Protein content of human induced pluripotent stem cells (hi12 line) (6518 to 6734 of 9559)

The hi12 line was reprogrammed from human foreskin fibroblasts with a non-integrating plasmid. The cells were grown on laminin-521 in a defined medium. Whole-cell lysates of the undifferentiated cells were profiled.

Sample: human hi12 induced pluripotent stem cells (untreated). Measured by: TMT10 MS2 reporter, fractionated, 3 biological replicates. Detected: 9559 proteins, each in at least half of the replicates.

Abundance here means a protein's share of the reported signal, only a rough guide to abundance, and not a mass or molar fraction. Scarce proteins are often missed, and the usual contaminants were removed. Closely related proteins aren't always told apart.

| gene | protein name | share (ppm) | seen in |
| --- | --- | --- | --- |
| GZF1 | GDNF-inducible zinc finger protein 1 | 18 | 3/3 |
| WNK4 | Serine/threonine-protein kinase WNK4 | 18 | 3/3 |
| ZC3HAV1L | Zinc finger CCCH-type antiviral protein 1-like | 18 | 3/3 |
| AP4M1 | AP-4 complex subunit mu-1 | 18 | 3/3 |
| MAP9 | Microtubule-associated protein 9 | 18 | 3/3 |
| ABCG2 | Broad substrate specificity ATP-binding cassette transporter ABCG2 | 18 | 3/3 |
| MPV17 | Mitochondrial inner membrane protein Mpv17 | 18 | 3/3 |
| GRIP1 | Glutamate receptor-interacting protein 1 | 18 | 3/3 |
| BLOC1S4 | Biogenesis of lysosome-related organelles complex 1 subunit 4 | 18 | 3/3 |
| PDE3B | cGMP-inhibited 3',5'-cyclic phosphodiesterase 3B | 18 | 3/3 |
| TPBG | Trophoblast glycoprotein | 18 | 3/3 |
| LRRC8D | Volume-regulated anion channel subunit LRRC8D | 18 | 3/3 |
| SEPTIN5 | Septin-5 | 18 | 3/3 |
| MORC4 | MORC family CW-type zinc finger protein 4 | 18 | 3/3 |
| UEVLD | Ubiquitin-conjugating enzyme E2 variant 3 | 18 | 3/3 |
| DENND11 | DENN domain-containing protein 11 | 18 | 3/3 |
| ST7 | Suppressor of tumorigenicity 7 protein | 18 | 3/3 |
| TICRR | Treslin | 18 | 3/3 |
| PRICKLE1 | Prickle-like protein 1 | 18 | 3/3 |
| TLE5 | TLE family member 5 | 18 | 3/3 |
| GNG10 | Guanine nucleotide-binding protein G(I)/G(S)/G(O) subunit gamma-10 | 18 | 3/3 |
| SLC5A6 | Sodium-dependent multivitamin transporter | 18 | 3/3 |
| ZNF114 | Zinc finger protein 114 | 18 | 3/3 |
| MAP3K3 | Mitogen-activated protein kinase kinase kinase 3 | 18 | 3/3 |
| NR3C1 | Glucocorticoid receptor | 18 | 3/3 |
| INHBE | Inhibin beta E chain | 18 | 3/3 |
| TMEM35A | Novel acetylcholine receptor chaperone | 18 | 3/3 |
| RMND5B | E3 ubiquitin-protein transferase RMND5B | 18 | 3/3 |
| MRPS14 | Small ribosomal subunit protein uS14m | 18 | 3/3 |
| MRPS17 | Small ribosomal subunit protein uS17m | 18 | 3/3 |
| VGLL4 | Transcription cofactor vestigial-like protein 4 | 18 | 3/3 |
| TOPORS | E3 ubiquitin-protein ligase Topors | 18 | 3/3 |
| SSH2 | Protein phosphatase Slingshot homolog 2 | 18 | 3/3 |
| RNF216 | E3 ubiquitin-protein ligase RNF216 | 18 | 3/3 |
| MED11 | Mediator of RNA polymerase II transcription subunit 11 | 18 | 3/3 |
| TSC22D2 | TSC22 domain family protein 2 | 18 | 3/3 |
| ARHGAP23 | Rho GTPase-activating protein 23 | 18 | 3/3 |
| IL17RD | Interleukin-17 receptor D | 18 | 3/3 |
| NSG1 | Neuronal vesicle trafficking-associated protein 1 | 18 | 3/3 |
| RASSF8 | Ras association domain-containing protein 8 | 18 | 3/3 |
| MRPL42 | Large ribosomal subunit protein mL42 | 18 | 3/3 |
| ARFRP1 | ADP-ribosylation factor-related protein 1 | 18 | 3/3 |
| TMEM87B | Transmembrane protein 87B | 18 | 3/3 |
| PARP12 | Protein mono-ADP-ribosyltransferase PARP12 | 18 | 3/3 |
| USF2 | Upstream stimulatory factor 2 | 18 | 3/3 |
| SHKBP1 | SH3KBP1-binding protein 1 | 18 | 3/3 |
| TMEM70 | Transmembrane protein 70, mitochondrial | 18 | 3/3 |
| MOCS2 | Molybdopterin synthase catalytic subunit | 18 | 3/3 |
| THEMIS2 | Protein THEMIS2 | 18 | 3/3 |
| DIPK1A | Divergent protein kinase domain 1A | 18 | 3/3 |
| FBXO45 | F-box/SPRY domain-containing protein 1 | 18 | 3/3 |
| LIN7A | Protein lin-7 homolog A | 18 | 3/3 |
| ING2 | Inhibitor of growth protein 2 | 18 | 3/3 |
| SYT2 | Synaptotagmin-2 | 18 | 3/3 |
| DMD | Dystrophin | 18 | 3/3 |
| MMAA | Methylmalonic aciduria type A protein, mitochondrial | 18 | 3/3 |
| SLC12A6 | Solute carrier family 12 member 6 | 18 | 3/3 |
| PYROXD1 | Pyridine nucleotide-disulfide oxidoreductase domain-containing protein 1 | 18 | 3/3 |
| SLC25A33 | Solute carrier family 25 member 33 | 18 | 3/3 |
| TMEM115 | Transmembrane protein 115 | 18 | 3/3 |
| TFE3 | Transcription factor E3 | 18 | 3/3 |
| ZNF787 | Zinc finger protein 787 | 18 | 3/3 |
| ANTXR1 | Anthrax toxin receptor 1 | 18 | 3/3 |
| DDHD2 | Triacylglycerol hydrolase DDHD2 | 18 | 3/3 |
| BTD | Biotinidase | 18 | 3/3 |
| GYG2 | Glycogenin-2 | 18 | 3/3 |
| RFTN1 | Raftlin | 18 | 3/3 |
| POLR2I | DNA-directed RNA polymerase II subunit RPB9 | 18 | 3/3 |
| ZBTB14 | Zinc finger and BTB domain-containing protein 14 | 18 | 3/3 |
| SYN2 | Synapsin-2 | 17 | 3/3 |
| FRMD5 | FERM domain-containing protein 5 | 17 | 3/3 |
| SPON1 | Spondin-1 | 17 | 3/3 |
| SAP30L | Histone deacetylase complex subunit SAP30L | 17 | 3/3 |
| SLC25A32 | Solute carrier family 25 member 32 | 17 | 3/3 |
| NDUFAB1 | Acyl carrier protein, mitochondrial | 17 | 3/3 |
| MTFR1L | Mitochondrial fission regulator 1-like | 17 | 3/3 |
| ADGRE5 | Adhesion G protein-coupled receptor E5 | 17 | 2/3 |
| RTN4R | Reticulon-4 receptor | 17 | 3/3 |
| MAN2C1 | Alpha-mannosidase 2C1 | 17 | 3/3 |
| TMBIM6 | Bax inhibitor 1 | 17 | 2/3 |
| ATCAY | Caytaxin | 17 | 3/3 |
| MGRN1 | E3 ubiquitin-protein ligase MGRN1 | 17 | 3/3 |
| AKTIP | AKT-interacting protein | 17 | 3/3 |
| WDTC1 | WD and tetratricopeptide repeats protein 1 | 17 | 3/3 |
| AMZ2 | Archaemetzincin-2 | 17 | 3/3 |
| B4GALT7 | Beta-1,4-galactosyltransferase 7 | 17 | 3/3 |
| PARP9 | Protein mono-ADP-ribosyltransferase PARP9 | 17 | 3/3 |
| MTFR2 | Mitochondrial fission regulator 2 | 17 | 3/3 |
| DCAKD | Dephospho-CoA kinase domain-containing protein | 17 | 3/3 |
| SMIM8 | Small integral membrane protein 8 | 17 | 3/3 |
| ZNF646 | Zinc finger protein 646 | 17 | 3/3 |
| PLA2G12A | Group XIIA secretory phospholipase A2 | 17 | 2/3 |
| CDK8/CDK19 | Cyclin-dependent kinase 8 | 17 | 3/3 |
| PDE6D | Retinal rod rhodopsin-sensitive cGMP 3',5'-cyclic phosphodiesterase subunit delta | 17 | 3/3 |
| CAV1 | Caveolin-1 | 17 | 3/3 |
| TXNDC15 | Thioredoxin domain-containing protein 15 | 17 | 3/3 |
| COMTD1 | Catechol O-methyltransferase domain-containing protein 1 | 17 | 3/3 |
| ZNF85 | Zinc finger protein 85 | 17 | 3/3 |
| COX18 | Cytochrome c oxidase assembly protein COX18, mitochondrial | 17 | 3/3 |
| MTPN | Myotrophin | 17 | 2/3 |
| IFRD1 | Interferon-related developmental regulator 1 | 17 | 3/3 |
| ELOVL5 | Very long chain fatty acid elongase 5 | 17 | 3/3 |
| SLF1 | SMC5-SMC6 complex localization factor protein 1 | 17 | 3/3 |
| SERINC1 | Serine incorporator 1 | 17 | 3/3 |
| FAM171A2 | Protein FAM171A2 | 17 | 3/3 |
| FANCG | Fanconi anemia group G protein | 17 | 3/3 |
| TMX4 | Thioredoxin-related transmembrane protein 4 | 17 | 3/3 |
| CSPG4 | Chondroitin sulfate proteoglycan 4 | 17 | 3/3 |
| TRIM39-RPP21 | Ribonuclease P/MRP subunit p21 | 17 | 3/3 |
| ADAT2 | tRNA-specific adenosine deaminase 2 | 17 | 3/3 |
| KLHL18 | Kelch-like protein 18 | 17 | 3/3 |
| KCTD14 | BTB/POZ domain-containing protein KCTD14 | 17 | 3/3 |
| FYN | Tyrosine-protein kinase Fyn | 17 | 3/3 |
| PREX1 | Phosphatidylinositol 3,4,5-trisphosphate-dependent Rac exchanger 1 protein | 17 | 3/3 |
| PI4KB | Phosphatidylinositol 4-kinase beta | 17 | 3/3 |
| MAPK1IP1L | MAPK-interacting and spindle-stabilizing protein-like | 17 | 3/3 |
| OXNAD1 | Oxidoreductase NAD-binding domain-containing protein 1 | 17 | 3/3 |
| TIPIN | TIMELESS-interacting protein | 17 | 3/3 |
| YOD1 | Ubiquitin thioesterase OTU1 | 17 | 3/3 |
| MRPL54 | Large ribosomal subunit protein mL54 | 17 | 3/3 |
| RAB28 | Ras-related protein Rab-28 | 17 | 3/3 |
| PGAP4 | GPI-N-acetylgalactosamine transferase PGAP4 | 17 | 3/3 |
| PMM1 | Phosphomannomutase 1 | 17 | 3/3 |
| PPP2R5C | Serine/threonine-protein phosphatase 2A 56 kDa regulatory subunit gamma isoform | 17 | 3/3 |
| PPIC | Peptidyl-prolyl cis-trans isomerase C | 17 | 3/3 |
| MINDY3 | Ubiquitin carboxyl-terminal hydrolase MINDY-3 | 17 | 3/3 |
| FAM222B | Protein FAM222B | 17 | 3/3 |
| TSPAN13 | Tetraspanin-13 | 17 | 3/3 |
| MAL2 | Protein MAL2 | 17 | 3/3 |
| PLPP1 | Phospholipid phosphatase 1 | 17 | 3/3 |
| PPT2 | Lysosomal thioesterase PPT2 | 17 | 3/3 |
| FEM1B | Protein fem-1 homolog B | 17 | 3/3 |
| GSTM4 | Glutathione S-transferase Mu 4 | 17 | 3/3 |
| ARL6 | ADP-ribosylation factor-like protein 6 | 17 | 3/3 |
| NFATC4 | Nuclear factor of activated T-cells, cytoplasmic 4 | 17 | 3/3 |
| ACOX3 | Peroxisomal acyl-coenzyme A oxidase 3 | 17 | 3/3 |
| STBD1 | Starch-binding domain-containing protein 1 | 17 | 3/3 |
| NPRL2 | GATOR1 complex protein NPRL2 | 17 | 3/3 |
| SIVA1 | Apoptosis regulatory protein Siva | 17 | 3/3 |
| PLPP3 | Phospholipid phosphatase 3 | 17 | 3/3 |
| GTF2H3 | General transcription factor IIH subunit 3 | 17 | 3/3 |
| MSRB2 | Methionine-R-sulfoxide reductase B2, mitochondrial | 17 | 3/3 |
| FAM221A | Protein FAM221A | 17 | 3/3 |
| PPFIA3 | Liprin-alpha-3 | 17 | 3/3 |
| BLTP2 | Bridge-like lipid transfer protein family member 2 | 17 | 3/3 |
| SDHAF3 | Succinate dehydrogenase assembly factor 3, mitochondrial | 17 | 3/3 |
| DNAH5 | Dynein axonemal heavy chain 5 | 17 | 3/3 |
| HSPBAP1 | HSPB1-associated protein 1 | 17 | 3/3 |
| PCSK5 | Proprotein convertase subtilisin/kexin type 5 | 17 | 3/3 |
| CMTM3 | CKLF-like MARVEL transmembrane domain-containing protein 3 | 17 | 3/3 |
| CCDC82 | Coiled-coil domain-containing protein 82 | 17 | 3/3 |
| UBOX5 | RING finger protein 37 | 17 | 3/3 |
| C9orf72 | Guanine nucleotide exchange factor C9orf72 | 17 | 3/3 |
| BSCL2 | Seipin | 17 | 3/3 |
| ENTPD4 | Ectonucleoside triphosphate diphosphohydrolase 4 | 17 | 3/3 |
| SNAPC2 | snRNA-activating protein complex subunit 2 | 17 | 3/3 |
| ADGRA3 | Adhesion G protein-coupled receptor A3 | 17 | 3/3 |
| APBA3 | Amyloid-beta A4 precursor protein-binding family A member 3 | 17 | 3/3 |
| PCDH7 | Protocadherin-7 | 17 | 3/3 |
| RC3H2 | Roquin-2 | 17 | 3/3 |
| ROGDI | Protein rogdi homolog | 17 | 3/3 |
| PHKA1 | Phosphorylase b kinase regulatory subunit alpha, skeletal muscle isoform | 17 | 3/3 |
| KDELR1/KDELR2 | ER lumen protein-retaining receptor 1 | 17 | 3/3 |
| CHST10 | Carbohydrate sulfotransferase 10 | 17 | 3/3 |
| PI4K2B | Phosphatidylinositol 4-kinase type 2-beta | 17 | 3/3 |
| SLC7A6OS | Probable RNA polymerase II nuclear localization protein SLC7A6OS | 17 | 3/3 |
| DMAC2L | ATP synthase subunit s, mitochondrial | 17 | 3/3 |
| FKBP1B | Peptidyl-prolyl cis-trans isomerase FKBP1B | 17 | 3/3 |
| DNAJC5 | DnaJ homolog subfamily C member 5 | 16 | 3/3 |
| DAB2 | Disabled homolog 2 | 16 | 3/3 |
| ZC3H12A | Endoribonuclease ZC3H12A | 16 | 3/3 |
| PRKAA2 | 5'-AMP-activated protein kinase catalytic subunit alpha-2 | 16 | 3/3 |
| MAF1 | Repressor of RNA polymerase III transcription MAF1 homolog | 16 | 3/3 |
| DTNB | Dystrobrevin beta | 16 | 3/3 |
| E2F4 | Transcription factor E2F4 | 16 | 3/3 |
| STK11 | Serine/threonine-protein kinase STK11 | 16 | 3/3 |
| DTWD1 | tRNA-uridine aminocarboxypropyltransferase 1 | 16 | 3/3 |
| TMEM147 | BOS complex subunit TMEM147 | 16 | 3/3 |
| TCIRG1 | V-type proton ATPase 116 kDa subunit a 3 | 16 | 3/3 |
| TRDMT1 | tRNA (cytosine(38)-C(5))-methyltransferase | 16 | 3/3 |
| LTO1 | Protein LTO1 homolog | 16 | 3/3 |
| TEPSIN | AP-4 complex accessory subunit Tepsin | 16 | 3/3 |
| PTGR2 | Prostaglandin reductase 2 | 16 | 3/3 |
| CDK2AP1 | Cyclin-dependent kinase 2-associated protein 1 | 16 | 3/3 |
| ATP9A | Probable phospholipid-transporting ATPase IIA | 16 | 3/3 |
| COQ6 | Ubiquinone biosynthesis monooxygenase COQ6, mitochondrial | 16 | 3/3 |
| CAMK4 | Calcium/calmodulin-dependent protein kinase type IV | 16 | 3/3 |
| AKIRIN1 | Akirin-1 | 16 | 3/3 |
| ZNF66 | Zinc finger protein 66 | 16 | 3/3 |
| LRRC20 | Leucine-rich repeat-containing protein 20 | 16 | 3/3 |
| VANGL1 | Vang-like protein 1 | 16 | 3/3 |
| SIAH1 | E3 ubiquitin-protein ligase SIAH1 | 16 | 3/3 |
| ACD | Adrenocortical dysplasia protein homolog | 16 | 3/3 |
| GTF2H4 | General transcription factor IIH subunit 4 | 16 | 3/3 |
| SENP5 | Sentrin-specific protease 5 | 16 | 3/3 |
| DENND6A | Protein DENND6A | 16 | 3/3 |
| PCBP3 | Poly(rC)-binding protein 3 | 16 | 3/3 |
| SEMA7A | Semaphorin-7A | 16 | 3/3 |
| C5orf24 | UPF0461 protein C5orf24 | 16 | 3/3 |
| ARHGAP39 | Rho GTPase-activating protein 39 | 16 | 3/3 |
| PHF12 | PHD finger protein 12 | 16 | 3/3 |
| SESN3 | Sestrin-3 | 16 | 3/3 |
| HELZ2 | 3'-5' exoribonuclease HELZ2 | 16 | 3/3 |
| FAT4 | Protocadherin Fat 4 | 16 | 3/3 |
| DPM3 | Dolichol-phosphate mannosyltransferase subunit 3 | 16 | 3/3 |
| SLC12A9 | Solute carrier family 12 member 9 | 16 | 3/3 |
| CDIPT | CDP-diacylglycerol--inositol 3-phosphatidyltransferase | 16 | 3/3 |
| PRKCH | Protein kinase C eta type | 16 | 3/3 |
| JRK | Jerky protein homolog | 16 | 3/3 |
| PCMTD1 | Protein-L-isoaspartate O-methyltransferase domain-containing protein 1 | 16 | 3/3 |
| PLXND1 | Plexin-D1 | 16 | 3/3 |
| COX11 | Cytochrome c oxidase assembly protein COX11, mitochondrial | 16 | 3/3 |
| ATP11B | Phospholipid-transporting ATPase IF | 16 | 3/3 |
| H7C417 | CRAL-TRIO domain-containing protein | 16 | 3/3 |
| PGAP1 | GPI inositol-deacylase | 16 | 3/3 |
| MON1B | Vacuolar fusion protein MON1 homolog B | 16 | 3/3 |
| PNPLA8 | Calcium-independent phospholipase A2-gamma | 16 | 3/3 |